## lukF-PV – Panton-Valentine leukocidin, LukF-PV in Staphylococcus aureus

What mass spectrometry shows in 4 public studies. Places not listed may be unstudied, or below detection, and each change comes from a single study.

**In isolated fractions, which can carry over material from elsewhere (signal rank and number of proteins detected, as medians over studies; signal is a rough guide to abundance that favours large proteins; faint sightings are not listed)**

- cultured cells, culture medium; rank 10 of 500 (3 studies, 5 to 26)

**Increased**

- Staphylococcus aureus USA300 LAC wild-type cells grown in TSB | 500 µM 2,2-dipyridyl (6 h) vs untreated | 8.6x (n=3)
- cells of Staphylococcus aureus USA300 LAC grown in TSB | 6 h vs 3 h of growth | 1.6x (n=4)
- secreted proteins from Staphylococcus aureus USA300 LAC cultures grown in TSB | 6 h vs 3 h of growth | 2.9x (n=4)

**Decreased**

- secreted proteins (TCA-precipitated culture supernatant) of Staphylococcus aureus USA300 LAC grown in TSB for 5 h | xdrA mutant vs wild type, mid-exponential phase (5 h) | 3x (n=3)
- secreted proteins (TCA-precipitated culture supernatant) of Staphylococcus aureus USA300 LAC grown in TSB for 15 h | xdrA mutant vs wild type, stationary phase (15 h) | 2x (n=3)
- culture supernatant (secretome) of methicillin-resistant Staphylococcus aureus MRSA-1369 grown in chemically defined medium | SS1045B (0.5 uM, 18 h) vs DMSO vehicle | 2x (n=3)